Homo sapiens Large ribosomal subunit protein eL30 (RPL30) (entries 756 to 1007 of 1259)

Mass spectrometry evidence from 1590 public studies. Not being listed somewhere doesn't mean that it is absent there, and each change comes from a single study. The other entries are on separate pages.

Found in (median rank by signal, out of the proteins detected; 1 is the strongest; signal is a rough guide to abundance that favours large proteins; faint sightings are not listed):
synovial fibroblasts  rank 960 of 3200 (2 studies, 130 to 1800)
ventricular zone  rank 870 of 2600 (1 study)
VM-Cub-1 cells  rank 840 of 2400 (1 study)
MDA-MB-231-LM2 cells  rank 1300 of 5600 (1 study)
subcutaneous adipose tissue  rank 820 of 2200 (3 studies, 600 to 1100)
arterial media  rank 450 of 670 (1 study)
HFF-1 cells (Homo sapiens with Human betaherpesvirus 5)  rank 1200 of 5100 (1 study)
A549-hACE2 cells (Homo sapiens with Severe acute respiratory syndrome coronavirus 2)  rank 1400 of 6700 (1 study)
gingiva  rank 660 of 1400 (1 study)
fibroblastic foci  rank 910 of 2700 (1 study)
epithelium overlying fibroblastic foci  rank 880 of 2500 (1 study)
A549 cells (Homo sapiens with Influenza B virus)  rank 1300 of 5300 (1 study)
bronchial epithelial cells (Homo sapiens with Severe acute respiratory syndrome-related coronavirus)  rank 1300 of 5400 (1 study)
dermal lymphatic endothelial cells  rank 1200 of 4600 (1 study)
visceral adipose tissue  rank 840 of 2300 (3 studies, 770 to 1100)
hepatocyte spheroids  rank 1000 of 3200 (3 studies, 690 to 1300)
Tig120 fibroblasts  rank 1100 of 3500 (1 study)
CD8+ T cell clones  rank 960 of 2800 (1 study)
adipocytes  rank 1000 of 3000 (1 study)
parietal cortex  rank 1100 of 3700 (1 study)
PANC-1 and stellate cell co-culture  rank 850 of 2200 (1 study)
LM2 cells  rank 1600 of 7400 (1 study)
A549-hACE2 cells  rank 1500 of 6700 (1 study)
intestinal organoids  rank 640 of 1200 (2 studies, 380 to 900)
occipital cortex  rank 1200 of 3800 (1 study)
cortical plate  rank 950 of 2600 (1 study)
thrombus  rank 900 of 2300 (1 study)
gingival epithelial cells  rank 640 of 1100 (1 study)
HepAD38 cells  rank 1300 of 4400 (1 study)
heart left ventricle  rank 1300 of 4300 (4 studies, 600 to 3400)
mammary gland  rank 600 of 950 (1 study)
cerebellum  rank 1200 of 3700 (4 studies, 960 to 2100)
tumor interstitial fluid  rank 930 of 2200 (1 study)
Hs68 cells  rank 670 of 1200 (1 study)
nasal mucosa  rank 980 of 2400 (2 studies, 480 to 1500)
pluripotent stem cell-derived neurons  rank 1300 of 4100 (1 study)
colorectal adenoma  rank 1500 of 5200 (2 studies, 390 to 2500)
left ventricle  rank 1400 of 5000 (5 studies, 760 to 2600)
iPSC-derived neuronal cells  rank 1800 of 7600 (1 study)
bronchial epithelial cells (Homo sapiens with Severe acute respiratory syndrome coronavirus 2)  rank 1500 of 5400 (1 study)
WI-38 cells  rank 1000 of 2500 (1 study)
testis  rank 1300 of 3900 (2 studies, 490 to 2100)
saliva (microbial community with Homo sapiens)  rank 700 of 1100 (1 study)
ABC-1 cells  rank 1200 of 3300 (1 study)
lymphoblastoid cells  rank 1300 of 3600 (2 studies, 920 to 1600)
outer annulus fibrosus  rank 810 of 1500 (1 study)
endometrial stromal cells  rank 750 of 1300 (1 study)
BeWo b30 cells  rank 1300 of 4000 (1 study)
skin-derived mast cells  rank 1400 of 4100 (1 study)
epiretinal membrane  rank 730 of 1200 (1 study)
blood neutrophils  rank 1400 of 4000 (7 studies, 960 to 1600)
bronchoalveolar lavage fluid  rank 1300 of 3300 (2 studies, 940 to 1600)
ocular surface  rank 890 of 1600 (1 study)
thyroid gland  rank 1400 of 4000 (3 studies, 730 to 1700)
colon submucosa/wall  rank 1200 of 3000 (1 study)
temporal artery  rank 1500 of 4200 (1 study)
white matter  rank 1300 of 3100 (4 studies, 910 to 1800)
upper respiratory tract swabs (Homo sapiens with Severe acute respiratory syndrome coronavirus 2)  rank 790 of 1200 (1 study)
soleus muscle  rank 1400 of 3600 (1 study)
brain  rank 1600 of 5100 (3 studies, 850 to 2500)
cervical squamous cell carcinoma cells  rank 1800 of 6300 (1 study)
HFF cells infected with parasites (Toxoplasma gondii with Homo sapiens)  rank 1500 of 4000 (1 study)
cerebral cortex  rank 1600 of 4600 (6 studies, 260 to 2000)
RD cells (Homo sapiens with Enterovirus A71)  rank 1200 of 2600 (1 study)
urothelial tumor cells  rank 1400 of 3700 (1 study)
cortical organoids  rank 1600 of 4800 (3 studies, 660 to 2000)
metastatic tumor  rank 1100 of 2100 (1 study)
skeletal muscle  rank 1200 of 2700 (9 studies, middle half 1000 to 1500)
kidney tubulointerstitium  rank 1900 of 6800 (1 study)
mature scar  rank 890 of 1400 (1 study)
ovarian clear cell carcinoma cells  rank 1900 of 6100 (1 study)
aortic valve  rank 1500 of 3800 (1 study)
intestine  rank 1200 of 2400 (2 studies, 1100 to 1300)
ERα-CALUX cells  rank 1700 of 4700 (1 study)
lung airway cells  rank 970 of 1500 (1 study)
medulla oblongata  rank 1400 of 2900 (1 study)
bile  rank 1100 of 2000 (2 studies, 950 to 1400)
alveoli  rank 960 of 1400 (1 study)
muscle-tendon tissue  rank 1400 of 3000 (1 study)
kidney tubules  rank 1800 of 5000 (1 study)
left ventricle myocardium  rank 1400 of 2800 (1 study)
urine  rank 1200 of 2300 (1 study)
naive pluripotent stem cells  rank 1700 of 4300 (1 study)
NCI-H929 cells  rank 2400 of 8500 (1 study)
neutrophils  rank 1400 of 2900 (5 studies, 190 to 1700)
OCI-Ly1 cells  rank 2300 of 7900 (1 study)
glomerulus  rank 1100 of 1900 (3 studies, 940 to 1300)
RC-K8 cells  rank 2300 of 7800 (1 study)
SGBS preadipocytes  rank 1300 of 2600 (1 study)
JJN-3 cells  rank 2400 of 8400 (1 study)
entorhinal cortex  rank 1900 of 4800 (1 study)
urothelial tumoroids  rank 1700 of 3800 (1 study)
BJ fibroblasts  rank 1400 of 2500 (1 study)
uterine fluid  rank 1300 of 2400 (1 study)
SET-2 cells  rank 2100 of 5900 (1 study)
lung alveoli  rank 1100 of 1700 (1 study)
Expi293F cells  rank 1600 of 3400 (1 study)
prefrontal cortex  rank 2600 of 8500 (1 study)
hippocampus  rank 1800 of 4200 (3 studies, 1500 to 2300)
oocytes  rank 1200 of 1900 (1 study)
ACH-3P cells  rank 1400 of 2600 (1 study)
temporal lobe  rank 1800 of 3800 (1 study)
occipital artery  rank 1900 of 4200 (1 study)
hepatic progenitor cells  rank 1700 of 3400 (1 study)
CA1 region of hippocampus  rank 2200 of 5300 (1 study)
meninges  rank 1600 of 2800 (2 studies, 1200 to 2100)
adrenal medulla  rank 1600 of 2400 (1 study)
olfactory bulb  rank 1700 of 2700 (1 study)
motor cortex  rank 1900 of 3000 (1 study)
skeletal muscle fibers  rank 1700 of 2400 (3 studies, 1300 to 2000)
spleen  rank 2000 of 3200 (1 study)
B cells  rank 1900 of 2900 (3 studies, 210 to 2500)
melanoma tumor  rank 1900 of 2700 (1 study)
dorsolateral prefrontal cortex  rank 2000 of 2800 (1 study)
mitral valve  rank 2100 of 3000 (1 study)
perirhinal cortex  rank 2700 of 4900 (1 study)
blood  rank 2300 of 3400 (1 study)
mammary epithelial and breast cancer cell lines  rank 2600 of 4300 (1 study)
iPSC-derived retinal pigment epithelium  rank 3900 of 7600 (1 study)

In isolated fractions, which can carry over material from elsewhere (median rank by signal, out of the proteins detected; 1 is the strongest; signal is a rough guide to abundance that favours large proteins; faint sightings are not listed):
Huh7 cells, polysomes (Homo sapiens with Poliovirus)  rank 4 of 990 (1 study)
Huh7 cells, polysomes  rank 4 of 990 (1 study)
Huh7 cells, polysomes (Homo sapiens with Zika virus)  rank 5 of 960 (1 study)
Huh7 cells, polysomes (Homo sapiens with Dengue virus)  rank 7 of 880 (1 study)
IMR-90 cells, insoluble fraction  rank 44 of 7300 (1 study)
HEK293 cells, extracellular vesicles  rank 15 of 770 (1 study)
iPSC-derived cardiac fibroblast matrix, decellularized extracellular matrix  rank 47 of 5700 (1 study)
IMR-5 cells, plasma membrane  rank 47 of 4500 (1 study)
HEK293F cells, cytoplasm  rank 57 of 5700 (1 study)
mammary epithelial cells, ribosomes  rank 23 of 880 (1 study)
RT4 cells, amyloid fraction  rank 31 of 1300 (1 study)
SH-SY5Y cells, plasma membrane  rank 67 of 4600 (1 study)
NLF cells, plasma membrane  rank 69 of 4300 (1 study)
MDA-MB-231 cells, membranes  rank 71 of 4300 (1 study)
AC16 cells, extracellular vesicles  rank 56 of 2000 (1 study)
virions (Zaire ebolavirus with Homo sapiens)  rank 73 of 3300 (1 study)
MDA-MB-231 cells, nucleus  rank 88 of 4600 (1 study)
U2OS cells, microtubule-enriched residue  rank 70 of 2800 (1 study)
SK-N-BE(2)-C cells, plasma membrane  rank 96 of 4900 (1 study)
HEK293 cells, polysome fractions 9-10  rank 75 of 2900 (1 study)
Expi293F cells, ribosomes  rank 29 of 410 (1 study)
SK-N-AS cells, plasma membrane  rank 96 of 4400 (1 study)
NBL-S cells, plasma membrane  rank 100 of 4800 (1 study)
HEK293F cells, sucrose cushion pellet  rank 70 of 2000 (1 study)
NGP cells, plasma membrane  rank 120 of 5500 (1 study)
HT-1197 cells, amyloid fraction  rank 62 of 1500 (1 study)
Kelly cells, plasma membrane  rank 96 of 3400 (1 study)
engineered vascular tissue, ECM-enriched extract (guanidine)  rank 160 of 7800 (1 study)
NB-EBC1 cells, plasma membrane  rank 130 of 5000 (1 study)
A549 cells, nucleus  rank 73 of 1500 (1 study)
HEK293 cells, Sarkosyl-soluble fraction  rank 120 of 3300 (1 study)
endothelial cells, extracellular vesicles  rank 70 of 1100 (1 study)
16HBE14o- cells, microvesicles  rank 130 of 3800 (1 study)
MDA-MB-231 cells, cytosol  rank 140 of 4200 (1 study)
HEK293 cells, polysome fractions 11-20  rank 110 of 2300 (1 study)
K562 cells, mitochondria insoluble fraction  rank 140 of 2700 (1 study)
iPSC-derived astrocytes, extracellular vesicles (Homo sapiens with JC polyomavirus)  rank 160 of 3600 (1 study)
16HBE14o- cells, microvesicles (Homo sapiens with Mycobacteroides abscessus)  rank 190 of 4500 (1 study)
HEK293T cells, virus-like particles  rank 28 of 93 (1 study)
fibroblasts, ribosomes  rank 59 of 400 (1 study)
KBM-7 cells, chromatin  rank 170 of 3200 (1 study)
neuroblastoma xenograft, plasma membrane  rank 200 of 4300 (1 study)
HEK293F cells, nucleus  rank 230 of 5100 (1 study)
NCCIT cells, membranes  rank 190 of 3400 (1 study)
K562 cells, mitochondria soluble fraction  rank 160 of 2200 (1 study)
T128 cells, cell surface  rank 180 of 2800 (1 study)
liver, mitochondria  rank 74 of 480 (1 study)
induced pluripotent stem cells, mitochondria-enriched membranes  rank 200 of 3300 (1 study)
U2OS cells, chromatin  rank 230 of 4400 (2 studies, 110 to 350)
UM-UC-3 cells, extracellular matrix  rank 91 of 650 (1 study)
engineered vascular tissue, soluble extract  rank 320 of 8100 (1 study)
HEK293F cells, microsomes  rank 220 of 3500 (1 study)
U2OS cells, nucleus  rank 180 of 2300 (2 studies, 97 to 260)
foreskin fibroblasts, cytoplasm  rank 290 of 5900 (1 study)
HEK293F cells, cytosol  rank 200 of 2900 (1 study)
vascular smooth muscle cells, extracellular vesicles  rank 250 of 3900 (1 study)
MCF-7 cells, extracellular vesicles  rank 200 of 2400 (2 studies, 57 to 350)
HEK293 cells, chromatin  rank 280 of 4500 (1 study)
SW1353 cells, ribosomes  rank 82 of 360 (1 study)
ARPE-19 cells, late endosomes  rank 210 of 2400 (1 study)
ARPE-19 cells, early endosomes  rank 220 of 2600 (1 study)
J82 cells, extracellular matrix  rank 90 of 430 (1 study)
IGR37 cells, insoluble secretome fraction  rank 90 of 420 (1 study)
fibroblasts, organelles  rank 360 of 6700 (1 study)
HL-60 cells, nucleus  rank 190 of 1900 (1 study)
fibroblasts, organelles (Homo sapiens with Murine respirovirus)  rank 360 of 6700 (1 study)
kidney organoids, cellular fraction  rank 290 of 4100 (1 study)
T24 cells, extracellular matrix  rank 140 of 880 (1 study)
U2OS cells, mitochondria-enriched membranes  rank 280 of 3900 (1 study)
BLaER1 cells, chromatin  rank 320 of 4800 (1 study)
K562 cells, extracellular vesicles  rank 160 of 1200 (1 study)
U-87 MG cells, histones  rank 83 of 320 (1 study)
KE-37 cells, centrosomes  rank 260 of 3000 (1 study)
NCI-H358 tumoroids, extracellular matrix extract  rank 240 of 2500 (1 study)
rhabdomyosarcoma cells, membranes  rank 320 of 4500 (1 study)
HPDE6-C7 cells, cell-derived extracellular matrix  rank 120 of 570 (1 study)
HEK293 cells, exported nanoparticle-condensate complexes  rank 250 of 2500 (1 study)
umbilical vein endothelial cells, mitochondria (Homo sapiens with Acinetobacter baumannii)  rank 250 of 2600 (1 study)
kidney organoids, extracellular matrix  rank 310 of 3500 (1 study)
UL3 cells, acid-soluble proteins  rank 96 of 340 (1 study)
C-33 A cells, cytoplasm  rank 250 of 2300 (1 study)
HCT116 cells, nucleus  rank 300 of 3100 (4 studies, 200 to 640)
brain microvascular endothelial cells, extracellular vesicles  rank 220 of 1500 (3 studies, 97 to 290)
HEK293T cells, extracellular vesicles  rank 270 of 2300 (4 studies, 210 to 380)
LAPC-4 cells, extracellular vesicles  rank 420 of 5600 (1 study)
glioblastoma cells, mitochondria-associated membranes  rank 500 of 7500 (1 study)
HEK293 cells, nucleoplasm  rank 360 of 3700 (2 studies, 350 to 360)
MRC-5 cells, membranes  rank 310 of 2800 (1 study)
HaCaT cells, culture medium  rank 210 of 1300 (1 study)
SiHa cells, cytoplasm  rank 280 of 2200 (1 study)
MOLM-14 cells, extracellular vesicles  rank 320 of 2800 (1 study)
fibroblasts, mitochondria-enriched membranes  rank 340 of 3100 (1 study)
SK-OV-3 cells, extracellular vesicles  rank 210 of 1200 (1 study)
HEK293T cells, mitoribosomes  rank 150 of 580 (1 study)
endometrial tumor, extracellular vesicles  rank 180 of 900 (1 study)
DOK cells, migrasomes  rank 300 of 2300 (1 study)
neuroblastoma tumoroids, culture medium  rank 230 of 1200 (1 study)
U937 cells, culture medium  rank 310 of 2100 (1 study)
foreskin fibroblasts, nucleus  rank 460 of 4500 (1 study)
aorta, anion exchange late peak  rank 280 of 1700 (1 study)
AGS cells, extracellular vesicles  rank 260 of 1400 (1 study)
metastatic melanoma tissue, extracellular vesicles  rank 540 of 6000 (1 study)
HD-MB03 cells, nucleus  rank 320 of 2200 (1 study)
MCF7 cells, cytosol  rank 200 of 810 (1 study)
breast cancer bone metastatic cells, Dact1 condensates  rank 230 of 1100 (1 study)
iPSC-derived astrocytes, extracellular vesicles  rank 420 of 3600 (1 study)
induced pluripotent stem cells, culture medium  rank 280 of 1600 (1 study)
HEK293 cells, cytosol  rank 340 of 2200 (2 studies, 150 to 530)
H1299 cells, extracellular vesicles  rank 180 of 640 (1 study)
MDA-MB-231 cells, extracellular vesicles  rank 320 of 1900 (3 studies, 220 to 480)
myoblasts, membranes  rank 400 of 3000 (1 study)
Jurkat cells, extracellular vesicles  rank 470 of 4100 (2 studies, 180 to 760)
umbilical vein endothelial cells, mitochondria  rank 400 of 2900 (1 study)
aorta, heparin cation exchange peak  rank 320 of 1900 (1 study)
iPSC-derived motor neurons, synaptosomes  rank 440 of 3300 (1 study)
U2OS cells, SDS-insoluble fraction  rank 240 of 1000 (1 study)
apoptotic bodies, extracellular vesicles  rank 360 of 2200 (1 study)
RL95-2 cells, extracellular vesicles  rank 290 of 1400 (1 study)
BV-173 cells, cell surface  rank 380 of 2500 (1 study)
HCT116 cells, mitochondria  rank 400 of 2700 (1 study)
Caco-2 cells, culture medium  rank 350 of 2000 (1 study)
RPE-1 cells, cell-derived extracellular matrix  rank 270 of 1200 (1 study)
MEG-01 cells, secretome  rank 390 of 2300 (1 study)
IMR-90 cells, lysosomes  rank 290 of 1300 (1 study)
PNT2 cells, membranes  rank 440 of 3000 (1 study)
PLB-985 cells, extracellular vesicles (Homo sapiens with Aspergillus fumigatus)  rank 310 of 1500 (1 study)
virions (Human betaherpesvirus 5 with Homo sapiens)  rank 390 of 2300 (2 studies, 240 to 540)
AGS cells, extracellular vesicles (Homo sapiens with Helicobacter pylori)  rank 320 of 1600 (1 study)
brain microvascular endothelial cells, extracellular vesicles (Homo sapiens with Escherichia coli)  rank 290 of 1200 (1 study)
HAP1 cells, nucleus  rank 410 of 2400 (1 study)
MT-2 cells, culture medium (Homo sapiens with human T-lymphotropic virus 1)  rank 240 of 830 (1 study)
HEK293T cells, microsomes  rank 700 of 6400 (1 study)
breast fibroblasts, extracellular vesicles  rank 300 of 1100 (1 study)